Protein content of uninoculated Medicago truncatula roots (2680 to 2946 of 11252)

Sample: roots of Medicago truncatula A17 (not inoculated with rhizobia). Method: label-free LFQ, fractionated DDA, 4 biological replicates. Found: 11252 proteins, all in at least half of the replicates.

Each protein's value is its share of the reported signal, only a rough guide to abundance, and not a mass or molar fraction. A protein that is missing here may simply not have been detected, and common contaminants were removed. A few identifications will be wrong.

11425834 (Pleckstrin-like (PH) domain protein) [G7K3B9]: 75 ppm; 11422849 (Gibberellin receptor GID1, putative) [G7ID32]: 75 ppm; 11426698 (Linker histone H1 and h5 family protein) [A2Q383]: 75 ppm; 25492283 (Putative von Willebrand factor, type A, Zinc finger, Sec23/Sec24-type, sec23/Sec24, trunk) [A0A072UJN9]: 75 ppm; 25495527 (Putative hydro-lyase) [A0A072U669]: 75 ppm; G7I4V6 (Calcium-binding EF-hand protein): 75 ppm; 11425078 (Germin-like protein) [G7I5N4]: 75 ppm; 25482115 (Outer envelope pore protein 24) [A0A072VDK2]: 75 ppm; A0A072U3G1 (Indole-3-acetic acid-amido synthetase): 74 ppm; 11418312 (Dynein light chain) [G7JLJ9]: 74 ppm; 11421342 (High affinity inorganic phosphate transporter) [A5H2U6]: 74 ppm; MTR_8g073890 (Phosphopantetheine adenylyltransferase) [G7L9G0]: 74 ppm; 25496184 (Putative vacuolar protein sorting-associated protein Ist1) [A0A072U868]: 74 ppm; 11430668 (Glycosyltransferase) [G7L4X4]: 74 ppm.
25497196 (Gibberellin receptor GID1) [A0A072UA74]: 74 ppm; 11420001 (FAD-binding berberine family protein) [G7IMM5]: 74 ppm; 25490239 (Papain family cysteine protease) [A0A072V2E9]: 74 ppm; MTR_2g037980 (Clathrin assembly plant-like protein) [G7IG84]: 74 ppm; 25491488 (BCL-2-associated athanogene protein) [A0A072UST0]: 74 ppm; rhoGDI1 (Putative Rho protein GDP-dissociation inhibitor) [Q705X4]: 74 ppm; 25479661 (Lysosomal cystine transporter family protein) [I3T233]: 74 ppm; 11413855 (Peroxidase) [G7IJV0]: 74 ppm; 25483690 (DNA-directed RNA polymerase I, II) [I3SRI9]: 74 ppm; G7I2P0 (Haloacid dehalogenase-like hydrolase): 74 ppm; 25484242 (ABC transporter family I protein, SmABCI protein) [A0A072VM53]: 74 ppm; 11437392 (Import inner membrane translocase subunit TIM50) [G7K4N6]: 74 ppm; 11422858 (Uncharacterized protein) [G7IIU5]: 74 ppm; MTR_7g088740 (4-alpha-glucanotransferase DPE2) [G7L4U3]: 74 ppm.
11425283 (Putative XS domain-containing protein) [G7JDA5]: 74 ppm; 11429236 (GT4) [D2D584]: 74 ppm; 11446954 (Putative transcription factor WD40-like family) [G7JL95]: 74 ppm; 11418512 (DNA-binding protein alba protein) [G7JAD8]: 74 ppm; 25484668 (Cyclin-dependent kinase) [A0A072VN46]: 74 ppm; 11445246 (15 kDa selenoprotein, putative) [G7JNL6]: 74 ppm; B7FHC8 (Trafficking protein particle complex subunit): 74 ppm; 11406496 (Small nuclear ribonucleoprotein E) [G7IMA2]: 74 ppm; 25493541 (Nuclear matrix constituent-like protein, putative) [A0A072UNX6]: 73 ppm; A0A072TUG6 (Major intrinsic protein (MIP) family transporter): 73 ppm; 11441978 (Nucleosome assembly protein) [Q2HVE3]: 73 ppm; 11429564 (Putative ribosome recycling factor) [B7FI72]: 73 ppm; 11408499 (Putative nepenthesin) [G7I467]: 73 ppm; MTR_1g014690 (Gamma-tocopherol methyltransferase) [B7FHY7]: 73 ppm.
MTR_0002s0650 (F0F1-type ATP synthase, beta subunit) [A0A072TW18]: 73 ppm; 11433686 (Putative leucine-rich repeat domain, L domain-containing protein) [G7KBF5]: 73 ppm; 11418000 (Eukaryotic translation initiation factor 2 alpha) [G7J2B5]: 73 ppm; 11421277 (PRA1 family protein) [G7K792]: 73 ppm; 25501988 (Membrane-anchored ubiquitin-fold protein) [I3SRV2]: 73 ppm; A0A072TRX4 (Anthranilate phosphoribosyltransferase): 73 ppm; A0A072UU01 (Chlorophyll a-b binding protein, chloroplastic): 73 ppm; A0A072V1K8 (4-alpha-glucanotransferase): 73 ppm; 25499319 (Membrane magnesium transporter) [I3SQK1]: 73 ppm; G7IT50 (Carboxypeptidase): 73 ppm; 11411115 (Putative lyase) [G7JZP2]: 73 ppm, seen in 3 of 4; 11409139 (WPP domain interacting protein, putative) [G7J0C1]: 72 ppm; 25489841 (Alpha-galactosidase) [A0A072V0K8]: 72 ppm; 11421234 (Phosphotransferase) [G7LGP4]: 72 ppm.
A0A072V2Y0 (Peroxidase): 72 ppm; 25486318 (FAD-binding berberine family protein) [A0A072V5I3]: 72 ppm; 25495144 (DNA-binding protein, putative) [A0A072U4W9]: 72 ppm; 25496873 (C-8,7 sterol isomerase, putative) [A0A072UB85]: 72 ppm; 11433214 (Glutathione S-transferase) [G7KPS4]: 72 ppm; MTR_3g106430 (Flotillin-like) [G7JAE5]: 72 ppm; 11436692 (60S ribosomal protein L26-1) [G7K4S3]: 72 ppm; A0A072W222 (Dual specificity phosphatase domain protein): 72 ppm; G7KQU5 (Phospholipid/glycerol acyltransferase family protein): 72 ppm; 11443010 (COP9 signalosome complex subunit 2) [G7L2Q4]: 72 ppm; 11423198 (Putative nucleotide-binding alpha-beta plait domain-containing protein) [G7L537]: 72 ppm; A2Q4I7 (Hydroxymethylglutaryl-CoA lyase): 72 ppm; 11430186 (Anthranilate phosphoribosyltransferase) [G7J5E0]: 72 ppm; 25494424 (Zinc finger, C3HC4 type family protein, putative) [A0A072UJW8]: 72 ppm.
A2Q3R8 (Putative GOSR2/Membrin/Bos1): 72 ppm; 25499972 (Putative strictosidine synthase transcription factor WD40-like family) [A0A072U1P3]: 72 ppm; 25499028 (Proteasome-like protein) [A0A072UCR5]: 71 ppm; 11415330 (Phosphatidylinositol 4-kinase alpha) [G7J6H9]: 71 ppm; 11435240 (Oxidoreductase family, NAD-binding rossmann fold protein) [G7IHQ8]: 71 ppm; 11428396 (Exocyst complex component 84B) [G7JVK6]: 71 ppm; A0A072U5F1 (Sister-chromatide cohesion protein): 71 ppm; 11433363 (LysM-domain receptor-like kinase) [G7K7K0]: 71 ppm; 25481929 (Octicosapeptide/phox/Bem1p domain protein) [A0A072VDJ0]: 71 ppm; 11441385 (Glucosidase II beta subunit-like protein) [A0A072UM12]: 71 ppm; G7J5I5 (Cycloeucalenol cycloisomerase): 71 ppm; A0A072V3P1 (Outer envelope pore protein): 71 ppm; 11433868 (Putative ubiquinol-cytochrome c chaperone/UPF0174) [G7IPM1]: 71 ppm; A0A072U621 (Trehalase): 71 ppm.
11410144 (Putative THO complex, subunitTHOC2, THO complex subunit 2 domain-containing protein) [G7LCB7]: 71 ppm; 11445769 (Isocitrate dehydrogenase) [G7IT36]: 71 ppm; A0A072UJ61 (Replication factor C subunit 1): 71 ppm; 25483348 (Eukaryotic translation initiation factor 3 subunit E) [A0A072VHL0]: 71 ppm; 25485366 (Putative thioredoxin-like protein) [B7FMC0]: 71 ppm; 11429425 (DNA-binding protein) [G7I7V9]: 71 ppm; 11417232 (26S proteasome non-ATPase regulatory subunit 3) [G7I8C5]: 71 ppm; A0A072UC91 (Lipid phosphate phosphatase-like protein): 71 ppm; 11406082 (60S acidic ribosomal protein P0) [G7KGX1]: 71 ppm; 11412473 (Complex 1 protein, LYR family protein) [G7IF59]: 71 ppm; 11419954 (Acyl-CoA thioesterase, putative) [G7J2N8]: 71 ppm; 25484035 (Importin subunit alpha) [A0A072VKX7]: 71 ppm; 25502321 (COP9 signalosome complex subunit 1) [A0A072TQ51]: 71 ppm; G7IP18 (Putative nucleophile aminohydrolase): 71 ppm.
I3SSW0 (Plastid lipid-associated protein): 71 ppm; G7KA80 (Endoplasmic reticulum vesicle transporter): 71 ppm; 25500534 (Phosphatidylcholine-sterol acyltransferase) [A0A072TNQ7]: 70 ppm; 25492247 (Short-chain dehydrogenase/reductase) [A0A072UJ88]: 70 ppm; 11414567 (IQ calmodulin-binding motif protein) [G7I6H0]: 70 ppm; G7KES5 (FAM63A-like protein, putative): 70 ppm; 11427962 (ENTH/ANTH/VHS superfamily protein) [A2Q4X4]: 70 ppm; 25484511 (4,5-DOPA dioxygenase extradiol-like protein) [A0A072VM25]: 70 ppm; A0A072TMX8 (Putative aminoacyltransferase, E1 ubiquitin-activating enzyme): 70 ppm; G7J120 (Glutamate-ammonia ligase-like protein): 70 ppm; 11434053 (Putative tripeptidyl-peptidase II) [G7L7L3]: 70 ppm; G7ICJ3 (Serine/threonine-protein phosphatase): 70 ppm; 25484346 (Glutathione reductase) [A0A072VL94]: 70 ppm; 25489805 (Transmembrane protein, putative) [A0A072VBF8]: 70 ppm.
G7JRQ3 (Putative ubiquitinyl hydrolase 1): 70 ppm; G7KJ81 (DUF3456 domain protein): 70 ppm; 11411139 (Peroxidase) [G7KFK8]: 70 ppm; 11433421 (PHD finger alfin-like protein) [A0FK63]: 70 ppm; 11413901 (Aldehyde dehydrogenase) [A2Q2X1]: 70 ppm; 11417142 (Protein RER1) [B7FGH1]: 70 ppm; A0A072TN70 (NAD(P)-binding rossmann-fold protein): 70 ppm; 11435869 (C2 calcium/lipid-binding and GRAM domain protein) [G7L1E7]: 70 ppm, seen in 3 of 4; 25501217 (3-hydroxyacyl-CoA dehyrogenase) [G7LDR5]: 70 ppm; G7K3F2 (LRR receptor-like kinase): 70 ppm; MTR_4g059550 (Zinc finger CCCH domain protein) [G7JPD7]: 70 ppm; 25499820 (Ubiquitin receptor RAD23) [A0A072TVG7]: 70 ppm; G7KEI3 (Putative thioredoxin-like ferredoxin): 70 ppm; 11421923 (Dihydroorotate dehydrogenase (quinone), mitochondrial) [G7IEA3]: 69 ppm.
25484994 (Putative sucrose/H+ symporter, plant, major facilitator superfamily domain-containing protein) [J7FDW0]: 69 ppm; A0A072U7U5 (Serine/threonine protein phosphatase 2A regulatory subunit): 69 ppm; 25493972 (Pleckstrin-like (PH) and lipid-binding START domain protein) [A0A072V208]: 69 ppm; 11420281 (4,5-DOPA dioxygenase extradiol-like protein) [G7KNT9]: 69 ppm; 11438790 (Cinnamyl-alcohol dehydrogenase-like protein) [G7JRN8]: 69 ppm; 11438459 (Expansin-B1-like protein) [G7JYL2]: 69 ppm; 11432805 (Major intrinsic protein (MIP) family transporter) [G7IB33]: 69 ppm, seen in 2 of 4; 25483797 (Putative vacuolar protein sorting-associated protein 17, Vps17) [A0A072VIZ6]: 69 ppm; G7L633 (Cell division FtsZ-like protein): 69 ppm; 11414034 (Aspartyl aminopeptidase-like protein, putative) [G7J514]: 69 ppm; 25482853 (Putative intron-binding protein aquarius) [A0A072VS66]: 69 ppm; MTR_8g040490 (Sulfotransferase) [G7LHK6]: 69 ppm; MTR_1g015050 (Adenine nucleotide alpha hydrolase-like domain kinase) [G7I8Y7]: 69 ppm; A0A072VDN8 (DUF1350 family protein): 69 ppm.
G7KHK9 (Putative ATPase, AAA-type, core, P-loop containing nucleoside triphosphate hydrolase): 69 ppm; 11406693 (Putative nuclease S(1)) [G7K0J7]: 69 ppm; 11429995 (Adenylyltransferase and sulfurtransferase MOCS3) [G7K8M6]: 69 ppm; 11436310 (Putative transcription factor WD40-like family) [A0A072V0B0]: 69 ppm; 11440049 (Chalcone and stilbene synthase family protein) [G7KXB8]: 69 ppm; I3SNA3 (diacylglycerol kinase): 69 ppm; 11423895 (Signal peptidase complex subunit 3) [G7IWJ5]: 69 ppm; 25497136 (Cleavage and polyadenylation specificity factor subunit 1) [A0A072UAN0]: 69 ppm; 11408151 (Mitogen-activated protein kinase) [G7L6L0]: 69 ppm; 11446232 (Eukaryotic translation initiation factor 2A) [G7JNL0]: 69 ppm; 11429684 (Putative transcription factor interactor and regulator LisH family) [G7JP72]: 69 ppm; 25484592 (Putative small GTPase superfamily, P-loop containing nucleoside triphosphate hydrolase) [A0A072VMV1]: 69 ppm; MTR_2g029960 (SIT4 phosphatase-associated family protein) [G7IJV4]: 69 ppm; 11424389 (CBS/octicosapeptide/phox/Bemp1 (PB1) domain protein) [G7J3V3]: 69 ppm.
11420866 (Peptidyl-prolyl cis-trans isomerase) [G7I6E7]: 68 ppm; 11427003 (Putative nucleotide-binding alpha-beta plait domain-containing protein) [G7J8U4]: 68 ppm; 11426989 (BTB/POZ domain plant protein) [Q2HUH9]: 68 ppm; 25484755 (4-hydroxy-tetrahydrodipicolinate synthase) [A0A072VMI5]: 68 ppm; 11441966 (Lipoxygenase) [G7IS30]: 68 ppm, seen in 2 of 4; G7I5V0 (Beta-galactosidase): 68 ppm; G7IPP5 (Dihydroflavonol-4-reductase-like protein): 68 ppm; 25488513 (Glycosyltransferase) [A0A072V438]: 68 ppm; MTR_1g067530 (UDP-glucuronic acid decarboxylase) [A0A072VW87]: 68 ppm; A0A072VFE5 (Inositol-pentakisphosphate 2-kinase): 68 ppm; 11412276 (Late embryogenesis abundant protein (LEA) family protein) [G7IDS7]: 68 ppm; MTR_3g095490 (Carbamoylphosphate synthase small subunit) [G7JAX1]: 68 ppm; G7JHJ9 (RGS1-HXK1-interacting protein 1): 68 ppm; G7KIV2 (Senescence-associated protein): 68 ppm.
25502904 (LRR and NB-ARC domain disease resistance protein) [A0A072TSV7]: 68 ppm; 25485738 (60S ribosomal L35-like protein) [I3T2Q3]: 68 ppm; 25498066 (Putative FMN-binding split barrel, cellular repressor of E1A-stimulated protein (CREG)) [G7L3A7]: 68 ppm; 25491230 (Putative FMN-binding split barrel) [A0A072UHJ3]: 68 ppm; 11446098 (Enoyl-CoA hydratase/isomerase family protein) [G7KWT9]: 68 ppm; 11412267 (Heme-binding protein) [G7ICW3]: 68 ppm; A0A072V5N4 (Phosphatidate cytidylyltransferase): 68 ppm; 11419730 (Pyruvate kinase) [G7IDV6]: 68 ppm; 11434840 (Pre-mRNA-splicing factor SYF1-like protein) [G7ILD9]: 68 ppm; 11409936 (Putative T-complex protein 1, beta subunit) [G7KRA6]: 67 ppm; B7FLD4 (Putative nucleotidyltransferase): 67 ppm; A0A072VSG1 (Putative tetratricopeptide-like helical domain-containing protein): 67 ppm; 25487048 (Glutathione S-transferase, amino-terminal domain protein) [A0A072V9C3]: 67 ppm; 11435567 (Putative tripeptidyl-peptidase II) [G7KTF6]: 67 ppm.
11435322 (LRR receptor-like kinase) [G7K0W0]: 67 ppm; A0A072UV32 (ABC-type transport system protein): 67 ppm; 25494197 (Threonine synthase-like protein) [A0A072UTS3]: 67 ppm; 25492780 (Plasma-membrane choline transporter family protein) [A0A072ULD0]: 67 ppm; 11442261 (Receptor-like serine/threonine-protein kinase) [G7JB13]: 67 ppm; A2Q6E4 (Protein phosphatase 2C-like): 67 ppm; 25484036 (Phosphatidic acid phosphatase (PAP2) family protein) [A0A072VKE3]: 67 ppm; 25495351 (Malonyl-CoA:isoflavone 7-O-glucoside malonyltransferase) [A0A072U6Q7]: 67 ppm; MTR_3g075180 (Callose synthase-like protein) [A0A072V9X9]: 67 ppm; 11416338 (NBS-LRR disease resistance protein) [G7IVT3]: 67 ppm, seen in 3 of 4; 25482189 (ATP-dependent RNA helicase DHX8) [A0A072VDW1]: 67 ppm; G7L4S2 (Proteasome subunit beta): 67 ppm; MTR_1g013680 (GTP-binding elongation factor Tu family protein) [G7I7M0]: 67 ppm; SEO-F1 (Putative sieve element occlusion) [A8C978]: 67 ppm.
G7I5I7 (DUF640 family protein): 67 ppm; 25491280 (S-formylglutathione hydrolase) [A0A072UHQ1]: 67 ppm; 25496306 (Receptor-like serine/threonine-protein kinase) [A0A072U8G7]: 67 ppm; 11435864 (Cytochrome P450 family protein) [G7L1C9]: 67 ppm; 11435427 (60S ribosomal protein L39-3) [G7J9X2]: 67 ppm; 25485480 (Putative alpha,alpha-trehalose-phosphate synthase (UDP-forming), Trehalose-phosphatase) [A0A072VRW8]: 67 ppm; G7IHY5 (ATP-dependent 6-phosphofructokinase): 67 ppm; 11407356 (Putative major facilitator, sugar transporter, major facilitator superfamily) [G7K2K7]: 67 ppm; 11438625 (ATP phosphoribosyltransferase catalytic subunit) [G7JFL4]: 67 ppm; G7LBZ0 (Thiamine pyrophosphokinase): 66 ppm; 11419215 (Exocyst complex component SEC3B) [G7I5A3]: 66 ppm; 11416753 (Nuclear pore complex Nup155-like protein) [G7LAL2]: 66 ppm; A0A072TPA7 (Calcium-dependent phospholipid-binding copine family protein): 66 ppm; A0A072VA76 (Phototropic-responsive NPH3 family protein): 66 ppm.
MTR_6g461650 (ATP-dependent Clp protease) [A0A072UA20]: 66 ppm; G7LFS3 (MACPF domain protein): 66 ppm; G7JQW4 (IQ calmodulin-binding motif protein): 66 ppm; 25486985 (DUF946 family protein) [A0A072V933]: 66 ppm; A0A072V376 (ATP-dependent zinc metalloprotease FTSH): 66 ppm; G7IQY3 (Putative non-specific serine/threonine protein kinase): 66 ppm; MTR_0001s0660 (Zinc-binding alcohol dehydrogenase family protein) [A0A072TLN4]: 66 ppm; 25490027 (Kunitz type trypsin inhibitor) [A0A072VCP7]: 66 ppm; 25499638 (Plant/F25P12-18 protein) [B7FGJ8]: 66 ppm; 11419748 (Putative GPN-loop GTPase, P-loop containing nucleoside triphosphate hydrolase) [G7IEN9]: 66 ppm; 11407372 (Glutathione S-transferase, amino-terminal domain protein) [G7L5M4]: 66 ppm; 25488126 (Multidrug resistance protein ABC transporter family protein) [A0A072V604]: 66 ppm; A0A072ULK9 (MAP kinase kinase kinase): 66 ppm; A0A072U5V7 (Uncharacterized protein): 66 ppm.
A0A072V4Z9 (Putative starch synthase): 66 ppm; A2Q4Q6 (Allantoinase): 66 ppm; 25479643 (Caffeic acid O-methyltransferase) [A0A072TIP9]: 66 ppm; 11432847 (Tubulin gamma chain) [G7L416]: 66 ppm; 11436677 (Serine acetyltransferase) [G7K4N0]: 66 ppm; 11419264 (Armadillo/beta-catenin-like repeat protein) [B7FKA1]: 66 ppm; A0A072V444 (DUF4091 domain protein): 66 ppm; 11440318 (Glucose-6-phosphate 1-dehydrogenase) [G7KUS5]: 66 ppm; 11440461 (Peroxidase) [G7J9S0]: 66 ppm; I3SFH0 (DNA replication complex GINS protein PSF2): 66 ppm; 25501456 (Clathrin assembly protein AP47, putative) [A0A072U2Y3]: 66 ppm; 25485685 (LRR receptor-like kinase) [A0A072VR32]: 66 ppm; 11406641 (60S ribosomal export protein NMD3) [G7J8P2]: 66 ppm; 25502758 (Putative transcription factor ssDNA-binding-TF family) [A0A072TSF9]: 66 ppm.
G7LDX9 (Alpha/beta fold hydrolase): 66 ppm; 11406035 (Putative alpha,alpha-trehalose-phosphate synthase (UDP-forming), Trehalose-phosphatase) [G7LBG6]: 66 ppm; 25482490 (Putative transcription factor WD40-like family) [A0A072VG18]: 65 ppm; 25491240 (alpha-1,2-Mannosidase) [A0A072UHK5]: 65 ppm; MTR_4g115330 (Raffinose synthase or seed inhibition protein) [G7JFC4]: 65 ppm; MTR_5g091250 (Putative oligomeric Golgi complex subunit 5 protein) [G7KD42]: 65 ppm; 11419358 (ATP-dependent Clp protease proteolytic subunit) [G7IET9]: 65 ppm; 11441589 (Integral membrane family protein) [G7JU49]: 65 ppm; 11435164 (Putative transcription factor C2H2 family) [G7KCM5]: 65 ppm; 25485505 (Alpha-glucosidase) [A0A072VRC0]: 65 ppm; A0A072TT98 (Myosin heavy chain, putative): 65 ppm; 25502890 (Kinesin-like protein for actin based movement protein) [A0A072TRU7]: 65 ppm; 11407481 (Cytochrome b561 and DOMON domain-containing protein) [G7IP86]: 65 ppm; 25493366 (FAD-binding berberine family protein) [A0A072UQL2]: 65 ppm.
25495425 (Alpha-1,4-glucan-protein synthase) [A0A072U6Y0]: 65 ppm; MTR_4g097010 (Adenylyl-sulfate kinase) [G7JE19]: 65 ppm; G7J2U2 (Nucleolysin TIAR-like protein): 65 ppm; 11439388 (Vacuolar protein sorting-associated protein 28 homolog) [G7JRS3]: 65 ppm; 25501012 (AT-hook motif nuclear-localized protein) [A0A072TPA5]: 65 ppm; 25492424 (Arsenical pump-driving ATPase-like protein) [A0A072UVY6]: 65 ppm; MTR_5g095820 (Aicarft/IMPCHase bienzyme family protein) [G7KEF8]: 65 ppm; 25487774 (Adaptin ear-binding coat-associated protein 1) [I3T5Y3]: 65 ppm; 25497584 (Disease resistance protein (CC-NBS-LRR class) family protein) [A0A072TW48]: 65 ppm; 25500167 (Nuclear protein E3-3, putative) [B7FHB1]: 65 ppm; G7ZYS7 (AMMECR 1 family protein): 65 ppm; 25486085 (Putative transcription factor C2H2 family) [A0A072V5Z5]: 64 ppm; 11427294 (Enoyl-CoA hydratase/isomerase) [G7I876]: 64 ppm; 25482457 (Eukaryotic aspartyl protease family protein) [A0A072VQV6]: 64 ppm.
G7LF66 (Heavy metal P-type ATPase): 64 ppm.